Soluble proteins of the arm coelomic epithelium in the spiny starfish Marthasterias glacialis

The coelomic epithelium is the cell layer that lines the body cavity and wraps the internal organs. In starfish it is thought to give rise to the circulating immune cells (coelomocytes) and to supply cells during arm regeneration. This tissue was peeled from the inside of arms cut from non-regenerating adult animals, and its water-soluble proteins were extracted. No genome is available for this species, so proteins were identified by matching peptides to sequences from sea urchins, other echinoderms and more distant animals, and the names reflect those matches.

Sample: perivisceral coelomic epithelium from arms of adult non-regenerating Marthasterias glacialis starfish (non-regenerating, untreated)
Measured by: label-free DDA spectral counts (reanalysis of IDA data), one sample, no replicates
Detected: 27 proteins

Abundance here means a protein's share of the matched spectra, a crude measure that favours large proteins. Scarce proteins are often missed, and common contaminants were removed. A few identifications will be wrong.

A0A7M7LSI5 (Uncharacterized protein) from Strongylocentrotus purpuratus: 26%; A0A7M7HQH9 (Myosin heavy chain) from Strongylocentrotus purpuratus: 10%; TUBB4B (Tubulin beta-4B chain) from Homo sapiens: 7.3%; LOC118421321 (Tubulin alpha chain) from Branchiostoma floridae: 5.4%; CYIB (Actin, cytoskeletal 1B) from Strongylocentrotus purpuratus: 5.4%; A0A7M7P698 (ATP synthase subunit beta) from Strongylocentrotus purpuratus: 3.4%; C3XQ23 (Enolase) from Branchiostoma floridae: 3.1%; LOC118421631 (Spectrin alpha chain, non-erythrocytic 1-like isoform X28) from Branchiostoma floridae: 2.7%; CALM1 (Calmodulin-1) from Homo sapiens: 1.9%; HSPA8 (Heat shock cognate 71 kDa protein) from Homo sapiens: 1.9%; A0A7M7TGI2 (EF-hand domain-containing protein) from Strongylocentrotus purpuratus: 1.9%; A0A7M7PL99 (Spectrin alpha chain) from Strongylocentrotus purpuratus: 1.9%; Q94760 (ATP synthase subunit alpha) from Strongylocentrotus purpuratus: 1.5%; TUBA8 (Tubulin alpha-8 chain) from Homo sapiens: 1.5%; HSP90AB1 (Heat shock protein HSP 90-beta) from Homo sapiens: 1.5%; P16886 (Late histone H2A.L3) from Strongylocentrotus purpuratus: 1.5%; A0A7M7T506 (Spectrin beta chain) from Strongylocentrotus purpuratus: 1.5%; TUBA1B (Tubulin alpha-1B chain) from Homo sapiens: 1.5%; HSPA5 (Endoplasmic reticulum chaperone BiP) from Homo sapiens: 1.5%; P62783 (Histone H4) from Strongylocentrotus purpuratus: 1.1%; A0A7M6UQ24 (Adenylate kinase) from Strongylocentrotus purpuratus: 1.1%; A0A7M7GLS2 (6-phosphogluconate dehydrogenase, decarboxylating) from Strongylocentrotus purpuratus: 1.1%; A0A7M7LVT7 (Phosphoglycerate kinase) from Strongylocentrotus purpuratus: 1.1%; A0A7M7N154 (Ras-like GTP-binding protein Rho1) from Strongylocentrotus purpuratus: 1.1%; A0A7M7NGE1 (Ankyrin) from Strongylocentrotus purpuratus: 1.1%.
A0A7M7NV84 (Uncharacterized protein) from Strongylocentrotus purpuratus: 1.1%; FAH (Fumarylacetoacetase) from Homo sapiens: 1.1%.

Cytoskeletal proteins dominate: myosin heavy chain, several tubulins, cytoplasmic actin and alpha and beta spectrins. This fits a lining that includes contractile myoepithelial cells and that takes part in phagocytosis and membrane trafficking. Chaperones such as heat shock cognate 71 kDa protein, HSP90 and the endoplasmic reticulum chaperone BiP, along with glycolytic enzymes, are also prominent, while the single most abundant entry is an uncharacterized protein. Values are each protein's share of the sample's spectral counts, not absolute amounts.